Xenopus laevis nsmce1 – Non-structural maintenance of chromosomes element 1 homolog

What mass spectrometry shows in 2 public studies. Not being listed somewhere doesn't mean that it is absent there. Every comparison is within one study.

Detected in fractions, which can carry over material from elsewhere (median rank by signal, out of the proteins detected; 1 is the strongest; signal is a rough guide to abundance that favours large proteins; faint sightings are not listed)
egg extract, chromatin | no. 300 of 1100 (2 studies, 260 to 340)

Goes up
UV-C (2000 J/m2) treated vs untreated sperm chromatin, both in mock-depleted extract — chromatin-bound proteins from sperm chromatin incubated in Xenopus laevis egg extract — 1.7× (n=4)

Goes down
Rev1 depletion vs mock depletion, on UV-C treated sperm chromatin — chromatin-bound proteins from sperm chromatin incubated in Xenopus laevis egg extract — 1.5× (n=4)